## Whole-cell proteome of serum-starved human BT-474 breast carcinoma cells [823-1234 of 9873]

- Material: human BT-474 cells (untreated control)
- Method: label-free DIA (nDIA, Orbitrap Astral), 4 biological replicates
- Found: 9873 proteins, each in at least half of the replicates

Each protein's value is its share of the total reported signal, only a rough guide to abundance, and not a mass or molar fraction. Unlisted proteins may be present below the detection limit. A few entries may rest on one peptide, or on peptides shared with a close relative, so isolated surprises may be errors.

- TNKS1BP1 – 182 kDa tankyrase-1-binding protein [0.023%]
- ECI1 – Enoyl-CoA delta isomerase 1, mitochondrial [0.023%]
- COPB1 – Coatomer subunit beta [0.023%]
- ARL8B – ADP-ribosylation factor-like protein 8B [0.023%]
- SFXN1 – Sideroflexin-1 [0.023%]
- CHD4 – Chromodomain-helicase-DNA-binding protein 4 [0.022%]
- EIF4G2 – Eukaryotic translation initiation factor 4 gamma 2 [0.022%]
- ANXA4 – Annexin A4 [0.022%]
- ANXA1 – Annexin A1 [0.022%]
- CNPY2 – Protein canopy homolog 2 [0.022%]
- GRHPR – Glyoxylate reductase/hydroxypyruvate reductase [0.022%]
- UBE2N – Ubiquitin-conjugating enzyme E2 N [0.022%]
- DDX50 – ATP-dependent RNA helicase DDX50 [0.022%]
- CHMP4B – Charged multivesicular body protein 4b [0.022%]
- ATP5PF – ATP synthase peripheral stalk subunit F6, mitochondrial [0.022%]
- ME2 – NAD-dependent malic enzyme, mitochondrial [0.022%]
- HYOU1 – Hypoxia up-regulated protein 1 [0.022%]
- PCK2 – Phosphoenolpyruvate carboxykinase [GTP], mitochondrial [0.022%]
- PFKL – ATP-dependent 6-phosphofructokinase, liver type [0.022%]
- SPTAN1 – Spectrin alpha chain, non-erythrocytic 1 [0.022%]
- HIBADH – 3-hydroxyisobutyrate dehydrogenase, mitochondrial [0.022%]
- PEA15 – Astrocytic phosphoprotein PEA-15 [0.022%]
- MCM5 – DNA replication licensing factor MCM5 [0.022%]
- EPRS1 – Bifunctional glutamate/proline--tRNA ligase [0.022%]
- AIMP2 – Aminoacyl tRNA synthase complex-interacting multifunctional protein 2 [0.022%]
- CDK1 – Cyclin-dependent kinase 1 [0.022%]
- RPA1 – Replication protein A 70 kDa DNA-binding subunit [0.022%]
- AP1G1 – AP-1 complex subunit gamma-1 [0.022%]
- DARS2 – Aspartate--tRNA ligase, mitochondrial [0.022%]
- CRAT – Carnitine O-acetyltransferase [0.022%]
- HNRNPUL2 – Heterogeneous nuclear ribonucleoprotein U-like protein 2 [0.022%]
- ATAD3A – ATPase family AAA domain-containing protein 3A [0.022%]
- DDAH2 – Putative hydrolase DDAH2 [0.022%]
- PLIN3 – Perilipin-3 [0.022%]
- ARPC1A – Actin-related protein 2/3 complex subunit 1A [0.022%]
- TOP2A – DNA topoisomerase 2-alpha [0.022%]
- SYPL1 – Synaptophysin-like protein 1 [0.022%]
- PFDN4 – Prefoldin subunit 4 [0.022%]
- ACTR1A – Alpha-centractin [0.022%]
- RAE1 – mRNA export factor RAE1 [0.022%]
- GSPT1 – Eukaryotic peptide chain release factor GTP-binding subunit ERF3A [0.022%]
- HDAC2 – Histone deacetylase 2 [0.022%]
- RPL30 – Large ribosomal subunit protein eL30 [0.022%]
- CDH1 – Cadherin-1 [0.021%]
- PSPH – Phosphoserine phosphatase [0.021%]
- CTNNB1 – Catenin beta-1 [0.021%]
- BUB3 – Mitotic checkpoint protein BUB3 [0.021%]
- KRT13 – Keratin, type I cytoskeletal 13 [0.021%]
- BAG6 – Large proline-rich protein BAG6 [0.021%]
- PGRMC2 – Membrane-associated progesterone receptor component 2 [0.021%]
- PCBD1 – Pterin-4-alpha-carbinolamine dehydratase [0.021%]
- NUDC – Nuclear migration protein nudC [0.021%]
- U2SURP – U2 snRNP-associated SURP motif-containing protein [0.021%]
- DAP3 – Small ribosomal subunit protein mS29 [0.021%]
- HNRNPA0 – Heterogeneous nuclear ribonucleoprotein A0 [0.021%]
- PSMD8 – 26S proteasome non-ATPase regulatory subunit 8 [0.021%]
- GPD2 – Glycerol-3-phosphate dehydrogenase, mitochondrial [0.021%]
- GFUS – GDP-L-fucose synthase [0.021%]
- HPRT1 – Hypoxanthine-guanine phosphoribosyltransferase [0.021%]
- REEP5 – Receptor expression-enhancing protein 5 [0.021%]
- EIF3L – Eukaryotic translation initiation factor 3 subunit L [0.021%]
- SPCS2 – Signal peptidase complex subunit 2 [0.021%]
- NUP93 – Nuclear pore complex protein Nup93 [0.021%]
- LUC7L2 – Putative RNA-binding protein Luc7-like 2 [0.021%]
- ARPC2 – Actin-related protein 2/3 complex subunit 2 [0.021%]
- ARL1 – ADP-ribosylation factor-like protein 1 [0.021%]
- ITGB1 – Integrin beta-1 [0.021%]
- NDUFV2 – NADH dehydrogenase [ubiquinone] flavoprotein 2, mitochondrial [0.021%]
- PTGES2 – Prostaglandin E synthase 2 [0.021%]
- CYB5A – Cytochrome b5 [0.021%]
- PRPF6 – Pre-mRNA-processing factor 6 [0.021%]
- RAB22A – Ras-related protein Rab-22A [0.021%]
- BCAM – Basal cell adhesion molecule [0.021%]
- HACD3 – Very-long-chain (3R)-3-hydroxyacyl-CoA dehydratase 3 [0.021%]
- IPO4 – Importin-4 [0.021%]
- AP2A1 – AP-2 complex subunit alpha-1 [0.021%]
- ABHD11 – sn-1-specific diacylglycerol lipase ABHD11 [0.021%]
- ARFIP1 – Arfaptin-1 [0.021%]
- STK24 – Serine/threonine-protein kinase 24 [0.021%]
- POR – NADPH--cytochrome P450 reductase [0.021%]
- MYO1B – Unconventional myosin-Ib [0.021%]
- MCCC2 – Methylcrotonoyl-CoA carboxylase beta chain, mitochondrial [0.021%]
- FARSB – Phenylalanine--tRNA ligase beta subunit [0.02%]
- TIMM44 – Mitochondrial import inner membrane translocase subunit TIM44 [0.02%]
- PCMT1 – Protein-L-isoaspartate(D-aspartate) O-methyltransferase [0.02%]
- OPA1 – Dynamin-like GTPase OPA1, mitochondrial [0.02%]
- DCTN2 – Dynactin subunit 2 [0.02%]
- ARHGEF6 – Rho guanine nucleotide exchange factor 6 [0.02%]
- TMEM33 – Transmembrane protein 33 [0.02%]
- SKP1 – S-phase kinase-associated protein 1 [0.02%]
- DNM1L – Dynamin-1-like protein [0.02%]
- MYBBP1A – Myb-binding protein 1A [0.02%]
- EHD2 – EH domain-containing protein 2 [0.02%]
- ACACA – Acetyl-CoA carboxylase 1 [0.02%]
- UBAP2L – Ubiquitin-associated protein 2-like [0.02%]
- ARPC3 – Actin-related protein 2/3 complex subunit 3 [0.02%]
- NSDHL – Sterol-4-alpha-carboxylate 3-dehydrogenase, decarboxylating [0.02%]
- ASNS – Asparagine synthetase [glutamine-hydrolyzing] [0.02%]
- NDUFA4 – Cytochrome c oxidase subunit NDUFA4 [0.02%]
- RPS27L – Ribosomal protein eS27-like [0.02%]
- BLMH – Bleomycin hydrolase [0.02%]
- SUCLG2 – Succinate--CoA ligase [GDP-forming] subunit beta, mitochondrial [0.02%]
- COPG1 – Coatomer subunit gamma-1 [0.02%]
- ACTN2 – Alpha-actinin-2 [0.02%]
- LARS1 – Leucine--tRNA ligase, cytoplasmic [0.02%]
- PRMT5 – Protein arginine N-methyltransferase 5 [0.02%]
- CTNND1 – Catenin delta-1 [0.02%]
- TMEM167A – Protein kish-A [0.02%]
- ENAH – Protein enabled homolog [0.02%]
- SLC25A1 – Tricarboxylate transport protein, mitochondrial [0.02%]
- CUL4A – Cullin-4A [0.02%]
- RTRAF – RNA transcription, translation and transport factor protein [0.02%]
- ACTL6A – Actin-like protein 6A [0.02%]
- SURF4 – Surfeit locus protein 4 [0.02%]
- SDHA – Succinate dehydrogenase [ubiquinone] flavoprotein subunit, mitochondrial [0.02%]
- PI4KA – Phosphatidylinositol 4-kinase alpha [0.02%]
- RBM4 – RNA-binding protein 4 [0.02%]
- XRN2 – 5'-3' exoribonuclease 2 [0.02%]
- TAGLN3 – Transgelin-3 [0.02%]
- CCAR2 – Cell cycle and apoptosis regulator protein 2 [0.02%]
- CDV3 – Protein CDV3 homolog [0.02%]
- DHRS7 – Dehydrogenase/reductase SDR family member 7 [0.02%]
- TPM1 – Tropomyosin alpha-1 chain [0.02%]
- PPP1CB – Serine/threonine-protein phosphatase PP1-beta catalytic subunit [0.02%]
- YARS1 – Tyrosine--tRNA ligase, cytoplasmic [0.02%]
- SLC25A10 – Mitochondrial dicarboxylate carrier [0.02%]
- NCBP1 – Nuclear cap-binding protein subunit 1 [0.02%]
- TOM1L1 – TOM1-like protein 1 [0.02%]
- UQCRQ – Cytochrome b-c1 complex subunit 8 [0.02%]
- RNPS1 – RNA-binding protein with serine-rich domain 1 [0.02%]
- SLC25A24 – Mitochondrial adenyl nucleotide antiporter SLC25A24 [0.02%]
- CAND2 – Cullin-associated NEDD8-dissociated protein 2 [0.02%]
- NSUN2 – RNA cytosine C(5)-methyltransferase NSUN2 [0.02%]
- MAPK1 – Mitogen-activated protein kinase 1 [0.019%]
- AP2M1 – AP-2 complex subunit mu [0.019%]
- RANGAP1 – Ran GTPase-activating protein 1 [0.019%]
- ATP1B1 – Sodium/potassium-transporting ATPase subunit beta-1 [0.019%]
- PBDC1 – Protein PBDC1 [0.019%]
- GRB7 – Growth factor receptor-bound protein 7 [0.019%]
- DUT – Deoxyuridine 5'-triphosphate nucleotidohydrolase, mitochondrial [0.019%]
- ELOB – Elongin-B [0.019%]
- CIRBP – Cold-inducible RNA-binding protein [0.019%]
- TNPO1 – Transportin-1 [0.019%]
- UBE2M – NEDD8-conjugating enzyme Ubc12 [0.019%]
- UBQLN4 – Ubiquilin-4 [0.019%]
- EIF3F – Eukaryotic translation initiation factor 3 subunit F [0.019%]
- MRPS23 – Small ribosomal subunit protein mS23 [0.019%]
- AIP – AH receptor-interacting protein [0.019%]
- BCAP31 – B-cell receptor-associated protein 31 [0.019%]
- MCTS1 – Malignant T-cell-amplified sequence 1 [0.019%]
- PTRH2 – Peptidyl-tRNA hydrolase 2, mitochondrial [0.019%]
- ATP5MK – ATP synthase F(0) complex subunit k, mitochondrial [0.019%]
- SH3BGRL – Adapter SH3BGRL [0.019%]
- SCFD1 – Sec1 family domain-containing protein 1 [0.019%]
- CEACAM6 – Cell adhesion molecule CEACAM6 [0.019%]
- TTLL12 – Tubulin--tyrosine ligase-like protein 12 [0.019%]
- AP3B1 – AP-3 complex subunit beta-1 [0.019%]
- EIF3H – Eukaryotic translation initiation factor 3 subunit H [0.019%]
- SEC24C – Protein transport protein Sec24C [0.019%]
- RCN1 – Reticulocalbin-1 [0.019%]
- RCC1 – Regulator of chromosome condensation [0.019%]
- CYB5R1 – NADH-cytochrome b5 reductase 1 [0.019%]
- EMD – Emerin [0.019%]
- CYRIB – CYFIP-related Rac1 interactor B [0.019%]
- PPT1 – Palmitoyl-protein thioesterase 1 [0.019%]
- JUP – Junction plakoglobin [0.019%]
- NAPA – Alpha-soluble NSF attachment protein [0.019%]
- LRRC47 – Leucine-rich repeat-containing protein 47 [0.019%]
- DPP3 – Dipeptidyl peptidase 3 [0.019%]
- NAGK – N-acetyl-D-glucosamine kinase [0.019%]
- ASAH1 – Acid ceramidase [0.019%]
- EIF3K – Eukaryotic translation initiation factor 3 subunit K [0.019%]
- SORD – Sorbitol dehydrogenase [0.019%]
- RHEB – GTP-binding protein Rheb [0.019%]
- UQCRFS1 – Cytochrome b-c1 complex subunit Rieske, mitochondrial [0.019%]
- CKAP4 – Cytoskeleton-associated protein 4 [0.019%]
- NOP56 – Nucleolar protein 56 [0.019%]
- COPG2 – Coatomer subunit gamma-2 [0.019%]
- APEH – Acylamino-acid-releasing enzyme [0.019%]
- NDUFA2 – NADH dehydrogenase [ubiquinone] 1 alpha subcomplex subunit 2 [0.019%]
- GSTM5 – Glutathione S-transferase Mu 5 [0.019%]
- PMVK – Phosphomevalonate kinase [0.019%]
- RPL37A – Large ribosomal subunit protein eL43 [0.019%]
- RAB18 – Ras-related protein Rab-18 [0.019%]
- SF3A1 – Splicing factor 3A subunit 1 [0.019%]
- UMPS – Uridine 5'-monophosphate synthase [0.019%]
- UBQLN2 – Ubiquilin-2 [0.019%]
- MRPL11 – Large ribosomal subunit protein uL11m [0.019%]
- PPME1 – Protein phosphatase methylesterase 1 [0.018%]
- TRIM25 – E3 ubiquitin/ISG15 ligase TRIM25 [0.018%]
- DTYMK – Thymidylate kinase [0.018%]
- IDH3A – Isocitrate dehydrogenase [NAD] subunit alpha, mitochondrial [0.018%]
- MPDU1 – Mannose-P-dolichol utilization defect 1 protein [0.018%]
- IARS2 – Isoleucine--tRNA ligase, mitochondrial [0.018%]
- FAM98B – Protein FAM98B [0.018%]
- ZNF207 – BUB3-interacting and GLEBS motif-containing protein ZNF207 [0.018%]
- LIMA1 – LIM domain and actin-binding protein 1 [0.018%]
- UBA2 – SUMO-activating enzyme subunit 2 [0.018%]
- SRRT – Serrate RNA effector molecule homolog [0.018%]
- ARL3 – ADP-ribosylation factor-like protein 3 [0.018%]
- SERPINB6 – Serpin B6 [0.018%]
- GPX1 – Glutathione peroxidase 1 [0.018%]
- SUCLG1 – Succinate--CoA ligase [ADP/GDP-forming] subunit alpha, mitochondrial [0.018%]
- ADSL – Adenylosuccinate lyase [0.018%]
- UQCRFS1P1 – Putative cytochrome b-c1 complex subunit Rieske-like protein 1 [0.018%]
- PGLS – 6-phosphogluconolactonase [0.018%]
- SEC11A – Signal peptidase complex catalytic subunit SEC11A [0.018%]
- EIF3D – Eukaryotic translation initiation factor 3 subunit D [0.018%]
- VAPB – Vesicle-associated membrane protein-associated protein B/C [0.018%]
- SMARCA5 – SWI/SNF-related matrix-associated actin-dependent regulator of chromatin subfamily A member 5 [0.018%]
- XPO5 – Exportin-5 [0.018%]
- GCN1 – Stalled ribosome sensor GCN1 [0.018%]
- EHD4 – EH domain-containing protein 4 [0.018%]
- GSTK1 – Glutathione S-transferase kappa 1 [0.018%]
- CFAP58 – Cilia- and flagella-associated protein 58 [0.018%]
- THEM6 – Protein THEM6 [0.018%]
- DYNC1LI2 – Cytoplasmic dynein 1 light intermediate chain 2 [0.018%]
- HNRNPUL1 – Heterogeneous nuclear ribonucleoprotein U-like protein 1 [0.018%]
- PFN2 – Profilin-2 [0.018%]
- CMBL – Carboxymethylenebutenolidase homolog [0.018%]
- MLEC – Malectin [0.018%]
- NOMO2 – BOS complex subunit NOMO2 [0.018%]
- PSMD9 – 26S proteasome non-ATPase regulatory subunit 9 [0.018%]
- TES – Testin [0.018%]
- FXR2 – RNA-binding protein FXR2 [0.018%]
- COTL1 – Coactosin-like protein [0.018%]
- PAK2 – Serine/threonine-protein kinase PAK 2 [0.018%]
- LONP1 – Lon protease homolog, mitochondrial [0.018%]
- SSR4 – Translocon-associated protein subunit delta [0.018%]
- RRM1 – Ribonucleoside-diphosphate reductase large subunit [0.018%]
- ADD2 – Beta-adducin [0.017%]
- CSTF1 – Cleavage stimulation factor subunit 1 [0.017%]
- OXSR1 – Serine/threonine-protein kinase OSR1 [0.017%]
- THRAP3 – Thyroid hormone receptor-associated protein 3 [0.017%]
- SNRNP200 – U5 small nuclear ribonucleoprotein 200 kDa helicase [0.017%]
- MYO1C – Unconventional myosin-Ic [0.017%]
- ATL3 – Atlastin-3 [0.017%]
- GRPEL1 – GrpE protein homolog 1, mitochondrial [0.017%]
- TFAM – Transcription factor A, mitochondrial [0.017%]
- RRBP1 – Ribosome-binding protein 1 [0.017%]
- MYOF – Myoferlin [0.017%]
- MOB1B – MOB kinase activator 1B [0.017%]
- YES1 – Tyrosine-protein kinase Yes [0.017%]
- NSF – Vesicle-fusing ATPase [0.017%]
- YKT6 – Synaptobrevin homolog YKT6 [0.017%]
- NDUFA10 – NADH dehydrogenase [ubiquinone] 1 alpha subcomplex subunit 10, mitochondrial [0.017%]
- BCLAF1 – Bcl-2-associated transcription factor 1 [0.017%]
- NIPSNAP2 – Protein NipSnap homolog 2 [0.017%]
- SRP54 – Signal recognition particle subunit SRP54 [0.017%]
- TOMM20 – Mitochondrial import receptor subunit TOM20 homolog [0.017%]
- DDX27 – Probable ATP-dependent RNA helicase DDX27 [0.017%]
- SLFN11 – Schlafen family member 11 [0.017%]
- RTN3 – Reticulon-3 [0.017%]
- NAA50 – N-alpha-acetyltransferase 50 [0.017%]
- NPLOC4 – Nuclear protein localization protein 4 homolog [0.017%]
- RO60 – RNA-binding protein RO60 [0.017%]
- DBNL – Drebrin-like protein [0.017%]
- CYFIP2 – Cytoplasmic FMR1-interacting protein 2 [0.017%]
- UAP1L1 – UDP-N-acetylhexosamine pyrophosphorylase-like protein 1 [0.017%]
- SYAP1 – Synapse-associated protein 1 [0.017%]
- GGH – Gamma-glutamyl hydrolase [0.017%]
- PMPCB – Mitochondrial-processing peptidase subunit beta [0.017%]
- PSMD6 – 26S proteasome non-ATPase regulatory subunit 6 [0.017%]
- NUDT5 – ADP-sugar pyrophosphatase [0.017%]
- PDHB – Pyruvate dehydrogenase E1 component subunit beta, mitochondrial [0.017%]
- NMT1 – Glycylpeptide N-tetradecanoyltransferase 1 [0.017%]
- RAB25 – Ras-related protein Rab-25 [0.017%]
- RMDN1 – Regulator of microtubule dynamics protein 1 [0.017%]
- MAPK1IP1L – MAPK-interacting and spindle-stabilizing protein-like [0.017%]
- SNX1 – Sorting nexin-1 [0.017%]
- DNAJC9 – DnaJ homolog subfamily C member 9 [0.017%]
- SGTA – Small glutamine-rich tetratricopeptide repeat-containing protein alpha [0.017%]
- AHCYL1 – S-adenosylhomocysteine hydrolase-like protein 1 [0.017%]
- TWF1 – Twinfilin-1 [0.017%]
- DIABLO – Diablo IAP-binding mitochondrial protein [0.017%]
- NDUFS8 – NADH dehydrogenase [ubiquinone] iron-sulfur protein 8, mitochondrial [0.017%]
- NAT10 – RNA cytidine acetyltransferase [0.017%]
- NSFL1C – NSFL1 cofactor p47 [0.017%]
- HMGCS1 – Hydroxymethylglutaryl-CoA synthase, cytoplasmic [0.016%]
- TBCB – Tubulin-folding cofactor B [0.016%]
- CHCHD3 – MICOS complex subunit MIC19 [0.016%]
- AIMP1 – Aminoacyl tRNA synthase complex-interacting multifunctional protein 1 [0.016%]
- HEBP1 – Heme-binding protein 1 [0.016%]
- ANXA7 – Annexin A7 [0.016%]
- DYNC1I2 – Cytoplasmic dynein 1 intermediate chain 2 [0.016%]
- OGDH – 2-oxoglutarate dehydrogenase complex component E1 [0.016%]
- CTBP2 – C-terminal-binding protein 2 [0.016%]
- RAB1A – Ras-related protein Rab-1A [0.016%]
- GFPT1 – Glutamine--fructose-6-phosphate aminotransferase [isomerizing] 1 [0.016%]
- N4BP1 – NEDD4-binding protein 1 [0.016%]
- UPF1 – Regulator of nonsense transcripts 1 [0.016%]
- POLR2L – DNA-directed RNA polymerases I, II, and III subunit RPABC5 [0.016%]
- ATP5ME – ATP synthase F(0) complex subunit e, mitochondrial [0.016%]
- ACOX1 – Peroxisomal acyl-coenzyme A oxidase 1 [0.016%]
- IVD – Isovaleryl-CoA dehydrogenase, mitochondrial [0.016%]
- SRP72 – Signal recognition particle subunit SRP72 [0.016%]
- PES1 – Pescadillo homolog [0.016%]
- STAT1 – Signal transducer and activator of transcription 1-alpha/beta [0.016%]
- CRIP1 – Cysteine-rich protein 1 [0.016%]
- ERO1A – ERO1-like protein alpha [0.016%]
- BCAT2 – Branched-chain-amino-acid aminotransferase, mitochondrial [0.016%]
- TOP1MT – DNA topoisomerase I, mitochondrial [0.016%]
- GDI1 – Rab GDP dissociation inhibitor alpha [0.016%]
- ETHE1 – Persulfide dioxygenase ETHE1, mitochondrial [0.016%]
- DNAJA1 – DnaJ homolog subfamily A member 1 [0.016%]
- HEXB – Beta-hexosaminidase subunit beta [0.016%]
- LSM2 – U6 snRNA-associated Sm-like protein LSm2 [0.016%]
- ABCE1 – ATP-binding cassette sub-family E member 1 [0.016%]
- RPS15 – Small ribosomal subunit protein uS19 [0.016%]
- LARP1 – La-related protein 1 [0.016%]
- ATP6V0C – V-type proton ATPase 16 kDa proteolipid subunit c [0.016%]
- EIF3E – Eukaryotic translation initiation factor 3 subunit E [0.016%]
- EIF3M – Eukaryotic translation initiation factor 3 subunit M [0.016%]
- SUGT1 – Protein SGT1 homolog [0.016%]
- SDHB – Succinate dehydrogenase [ubiquinone] iron-sulfur subunit, mitochondrial [0.016%]
- PFDN5 – Prefoldin subunit 5 [0.016%]
- MPST – 3-mercaptopyruvate sulfurtransferase [0.016%]
- PSMD7 – 26S proteasome non-ATPase regulatory subunit 7 [0.016%]
- ADK – Adenosine kinase [0.016%]
- DNAJA2 – DnaJ homolog subfamily A member 2 [0.016%]
- AP1M2 – AP-1 complex subunit mu-2 [0.016%]
- ELOC – Elongin-C [0.016%]
- PNPT1 – Polyribonucleotide nucleotidyltransferase 1, mitochondrial [0.016%]
- PDXDC1 – Pyridoxal-dependent decarboxylase domain-containing protein 1 [0.016%]
- EIF1AY – Eukaryotic translation initiation factor 1A, Y-chromosomal [0.016%]
- MAT2B – Methionine adenosyltransferase 2 subunit beta [0.016%]
- RRM2 – Ribonucleoside-diphosphate reductase subunit M2 [0.016%]
- ILVBL – 2-hydroxyacyl-CoA lyase 2 [0.016%]
- KPNA3 – Importin subunit alpha-4 [0.016%]
- RFC4 – Replication factor C subunit 4 [0.016%]
- ADRM1 – Proteasomal ubiquitin receptor ADRM1 [0.016%]
- DLAT – Dihydrolipoyllysine-residue acetyltransferase component of pyruvate dehydrogenase complex, mitochondrial [0.016%]
- FKBP2 – Peptidyl-prolyl cis-trans isomerase FKBP2 [0.016%]
- LTA4H – Leukotriene A-4 hydrolase [0.016%]
- DNAJB11 – DnaJ homolog subfamily B member 11 [0.016%]
- TBL1XR1 – F-box-like/WD repeat-containing protein TBL1XR1 [0.016%]
- CDK2 – Cyclin-dependent kinase 2 [0.016%]
- AGK – Acylglycerol kinase, mitochondrial [0.016%]
- CSTF2T – Cleavage stimulation factor subunit 2 tau variant [0.016%]
- TUBA4A – Tubulin alpha-4A chain [0.016%]
- GNL3 – Guanine nucleotide-binding protein-like 3 [0.016%]
- IPO9 – Importin-9 [0.016%]
- NDUFB10 – NADH dehydrogenase [ubiquinone] 1 beta subcomplex subunit 10 [0.016%]
- DHFR2 – Dihydrofolate reductase 2, mitochondrial [0.016%]
- LETM1 – Mitochondrial proton/calcium exchanger protein [0.016%]
- PPAT – Amidophosphoribosyltransferase [0.016%]
- MRPL33 – Large ribosomal subunit protein bL33m [0.016%]
- TLN1 – Talin-1 [0.016%]
- LSM8 – U6 snRNA-associated Sm-like protein LSm8 [0.016%]
- GAR1 – H/ACA ribonucleoprotein complex subunit 1 [0.015%]
- MACROH2A2 – Core histone macro-H2A.2 [0.015%]
- TFG – Protein TFG [0.015%]
- OSBP – Oxysterol-binding protein 1 [0.015%]
- AFG3L2 – Mitochondrial inner membrane m-AAA protease component AFG3L2 [0.015%]
- TMEM43 – Transmembrane protein 43 [0.015%]
- CTPS2 – CTP synthase 2 [0.015%]
- SUMF2 – Inactive C-alpha-formylglycine-generating enzyme 2 [0.015%]
- TRMT10C – tRNA methyltransferase 10 homolog C [0.015%]
- CTSB – Cathepsin B [0.015%]
- FLII – Protein flightless-1 homolog [0.015%]
- USP7 – Ubiquitin carboxyl-terminal hydrolase 7 [0.015%]
- STT3A – Dolichyl-diphosphooligosaccharide--protein glycosyltransferase subunit STT3A [0.015%]
- DNAJC7 – DnaJ homolog subfamily C member 7 [0.015%]
- ACSL3 – Fatty acid CoA ligase Acsl3 [0.015%]
- SRPRB – Signal recognition particle receptor subunit beta [0.015%]
- CLINT1 – Clathrin interactor 1 [0.015%]
- MRPL45 – Large ribosomal subunit protein mL45 [0.015%]
- DDX42 – ATP-dependent RNA helicase DDX42 [0.015%]
- GRSF1 – G-rich sequence factor 1 [0.015%]
- HM13 – Signal peptide peptidase [0.015%]
- PSIP1 – PC4 and SFRS1-interacting protein [0.015%]
- PDCD10 – Programmed cell death protein 10 [0.015%]
- CLTA – Clathrin light chain A [0.015%]
- CPSF7 – Cleavage and polyadenylation specificity factor subunit 7 [0.015%]
- WARS1 – Tryptophan--tRNA ligase, cytoplasmic [0.015%]
- NLN – Neurolysin, mitochondrial [0.015%]
- ACAA2 – 3-ketoacyl-CoA thiolase, mitochondrial [0.015%]
- SYNGR2 – Synaptogyrin-2 [0.015%]
- PRMT8 – Protein arginine N-methyltransferase 8 [0.015%]
- CRYZ – Quinone oxidoreductase [0.015%]
- GET4 – Golgi to ER traffic protein 4 homolog [0.015%]
- PSMD12 – 26S proteasome non-ATPase regulatory subunit 12 [0.015%]
- CAPN2 – Calpain-2 catalytic subunit [0.015%]
- ATF3 – Cyclic AMP-dependent transcription factor ATF-3 [0.015%]
- BROX – BRO1 domain-containing protein BROX [0.015%]
- MRPL37 – Large ribosomal subunit protein mL37 [0.015%]
- GATD3 – Glutamine amidotransferase-like class 1 domain-containing protein 3, mitochondrial [0.015%]
- UGGT1 – UDP-glucose:glycoprotein glucosyltransferase 1 [0.015%]
- SMARCC1 – SWI/SNF complex subunit SMARCC1 [0.015%]
- TM9SF3 – Transmembrane 9 superfamily member 3 [0.015%]
- RAB35 – Ras-related protein Rab-35 [0.015%]
- SEC16A – Protein transport protein Sec16A [0.015%]
- HEATR1 – HEAT repeat-containing protein 1 [0.015%]
- RPA3 – Replication protein A 14 kDa subunit [0.015%]
- SPCS3 – Signal peptidase complex subunit 3 [0.015%]
- RSU1 – Ras suppressor protein 1 [0.015%]
- TM9SF4 – Transmembrane 9 superfamily member 4 [0.015%]
- SEPTIN4 – Septin-4 [0.015%]
- MRPL1 – Large ribosomal subunit protein uL1m [0.015%]
- FER1L4 – Fer-1-like protein 4 [0.015%]
- BTF3L4 – Transcription factor BTF3 homolog 4 [0.015%]
- RBM4B – RNA-binding protein 4B [0.015%]
- CCT6B – T-complex protein 1 subunit zeta-2 [0.015%]
- ACBD3 – Golgi resident protein GCP60 [0.015%]
- ITPA – Inosine triphosphate pyrophosphatase [0.015%]
- NDUFS1 – NADH-ubiquinone oxidoreductase 75 kDa subunit, mitochondrial [0.015%]
- FSCN1 – Fascin [0.015%]
- SH3BGRL3 – SH3 domain-binding glutamic acid-rich-like protein 3 [0.014%]
- SNAP91 – Clathrin coat assembly protein AP180 [0.014%]
- DKC1 – H/ACA ribonucleoprotein complex subunit DKC1 [0.014%]
- NUP107 – Nuclear pore complex protein Nup107 [0.014%]
- MTA2 – Metastasis-associated protein MTA2 [0.014%]